# Plasmodium falciparum PF3D7_1338200 (60S ribosomal protein L6, putative) [A0A5K1K8V8]

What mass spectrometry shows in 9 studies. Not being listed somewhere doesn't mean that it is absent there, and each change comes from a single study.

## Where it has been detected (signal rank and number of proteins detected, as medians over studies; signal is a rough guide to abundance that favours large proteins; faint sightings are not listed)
• cultured cells; #100 of 3500 (3 studies, 49 to 210)
• gametocytes; #120 of 3300 (2 studies, 100 to 140)
• asexual blood stage (Plasmodium falciparum with Homo sapiens); #180 of 5900 (1 study)
• cultured cells (Plasmodium falciparum with Homo sapiens); #230 of 2500 (1 study)
• stage V gametocytes; #490 of 2300 (1 study)

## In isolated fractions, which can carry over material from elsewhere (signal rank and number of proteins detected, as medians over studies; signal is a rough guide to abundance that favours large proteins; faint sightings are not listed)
• gametocytes, 25-35% sucrose fraction; #400 of 1600 (1 study)
• gametocytes, 35-45% sucrose fraction; #410 of 1700 (1 study)
• gametocytes, 45-60% sucrose fraction; #510 of 1700 (1 study)

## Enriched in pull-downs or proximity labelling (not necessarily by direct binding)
• anti-HA immunoprecipitates from Plasmodium falciparum DiCre clone II3 parasites in human erythrocytes at 16 h post-invasion; PfAP2-P-3HA pull-down vs control pull-down: 2.1x (n=3)
• streptavidin pull-downs from Plasmodium falciparum NF54 gametocytes; Md1-TurboID with biotin vs untagged wild type: quantified only in Md1-TurboID +biotin (n=3)